## Pantetheine 4'-phosphate

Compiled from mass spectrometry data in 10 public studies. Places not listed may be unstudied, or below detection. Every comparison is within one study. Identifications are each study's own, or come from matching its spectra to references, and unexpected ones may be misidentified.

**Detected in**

- kidney (Mus musculus)	2 studies
- liver (Mus musculus)	2 studies
- spleen (Mus musculus)	2 studies
- cultured cells (Escherichia coli)	1 study
- liver (Homo sapiens)	1 study
- cerebrospinal fluid (Homo sapiens)	1 study
- blood serum (Homo sapiens)	1 study
- red blood cells (Mus musculus)	1 study
- feces (Mus musculus)	1 study
- heart (Mus musculus)	1 study
- brain (Mus musculus)	1 study
- colon (Mus musculus)	1 study
- lung (Mus musculus)	1 study
- skeletal muscle (tibialis anterior) (Mus musculus)	1 study
- skeletal muscle (upper arm) (Mus musculus)	1 study
- 4T1 cells (Mus musculus)	1 study
- bone marrow-derived macrophages (Mus musculus)	1 study
- blood plasma (Mus musculus)	1 study
- cultured cells (Salmonella enterica)	1 study

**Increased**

- 4T1-SkM subline vs parental 4T1 — mouse 4T1 breast cancer cells — 3.2-fold (n=3)
- 9 Gy irradiation vs not irradiated, both after saline infusion — colon of mice — 2.3-fold (n=4)
- 11 Gy irradiation vs not irradiated, both after saline infusion — colon of mice — 2.2-fold (n=4)
- 9 Gy irradiation vs no irradiation, both iron-infused — heart of adult mice — 3.4-fold (n=5)
- 10 Gy irradiation vs no irradiation, both iron-infused — heart of adult mice — 4.9-fold (n=5)
- 11 Gy irradiation vs no irradiation, both iron-infused — heart of adult mice — 4-fold (n=5)
- 8 Gy irradiation vs not irradiated, both saline-infused — spleen of mice — 1.8-fold (n=4)
- 10 Gy irradiation vs not irradiated, both iron-infused — spleen of mice — 2.5-fold (n=5)

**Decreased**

- iron dextran infusion vs saline infusion, without irradiation — liver of adult mice — 2.5-fold (n=4)
- beta-thalassemia model vs wild type — liver of aged mice vs liver of aged C57BL/6 mice — 3.6-fold (n=9)
- Berkeley sickle cell model vs wild type — liver of aged mice vs liver of aged C57BL/6 mice — 6.1-fold (n=8)